## PMPCA (Peptidase, mitochondrial processing alpha subunit), Chlorocebus sabaeus

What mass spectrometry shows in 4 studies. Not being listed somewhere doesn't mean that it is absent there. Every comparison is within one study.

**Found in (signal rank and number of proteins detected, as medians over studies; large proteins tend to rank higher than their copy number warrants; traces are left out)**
- Vero E6 cells	no. 910 of 5100 (2 studies, 770 to 1100)
- Vero E6 cells (Chlorocebus sabaeus with Severe acute respiratory syndrome coronavirus 2)	no. 1400 of 4400 (3 studies, 660 to 1600)
- COS-7 cells	no. 2200 of 7900 (1 study)